== pvalb1 (Parvalbumin 1), Danio rerio ==

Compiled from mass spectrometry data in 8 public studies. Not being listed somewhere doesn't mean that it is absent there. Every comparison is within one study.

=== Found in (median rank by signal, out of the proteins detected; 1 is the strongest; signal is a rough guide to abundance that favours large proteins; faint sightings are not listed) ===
- larval trunk  no. 12 of 5700 (1 study)
- embryo  no. 13 of 1000 (2 studies, 10 to 16)
- endothelial cells  no. 180 of 2000 (1 study)
- larva  no. 220 of 1300 (1 study)
- eye  no. 920 of 2700 (1 study)
- atrium  no. 1400 of 5300 (1 study)
- ventricle  no. 2900 of 5000 (1 study)

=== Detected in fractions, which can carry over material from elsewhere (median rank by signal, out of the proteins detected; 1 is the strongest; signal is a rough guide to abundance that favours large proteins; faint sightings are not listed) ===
- skeletal muscle, mitochondria  no. 260 of 1100 (1 study)

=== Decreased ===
- eif2b3 knockout vs wild type — deyolked whole zebrafish larvae — 1.4-fold (n=3)